Title: Glycine max LOC100798239 (Uncharacterized protein)

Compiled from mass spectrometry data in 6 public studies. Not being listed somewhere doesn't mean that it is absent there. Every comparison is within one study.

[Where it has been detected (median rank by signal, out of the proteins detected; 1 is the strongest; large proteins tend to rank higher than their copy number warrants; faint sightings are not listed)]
- alternative protein food  rank 44 of 4300 (1 study)
- seed  rank 34 of 1800 (2 studies, 29 to 40)
- tofu  rank 38 of 1300 (1 study)
- miso (microbial community with Glycine max)  rank 38 of 1200 (1 study)
- tempeh (microbial community with Glycine max)  rank 50 of 1100 (1 study)
- soy milk  rank 38 of 160 (1 study)

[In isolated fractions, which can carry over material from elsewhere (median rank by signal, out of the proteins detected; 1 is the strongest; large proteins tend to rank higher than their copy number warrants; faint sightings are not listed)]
- seed, protein isolate  rank 41 of 220 (1 study)